## Tmem62 (Transmembrane protein 62) in Rattus norvegicus

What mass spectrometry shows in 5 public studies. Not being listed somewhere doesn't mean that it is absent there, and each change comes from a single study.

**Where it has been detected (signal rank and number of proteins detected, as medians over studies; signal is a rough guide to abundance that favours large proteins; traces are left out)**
- liver	rank 3500 of 5600 (2 studies, 2500 to 4400)
- frontal cortex	rank 4600 of 6700 (1 study)
- INS-1E cells	rank 6800 of 10000 (1 study)

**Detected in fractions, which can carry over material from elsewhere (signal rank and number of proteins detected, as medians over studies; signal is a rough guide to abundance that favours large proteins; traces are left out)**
- liver, microsomes	rank 1500 of 5400 (1 study)

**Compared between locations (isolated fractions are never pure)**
- membrane fraction vs total lysate, in Rattus norvegicus INS-1E cells: 2.5-fold higher (n=3)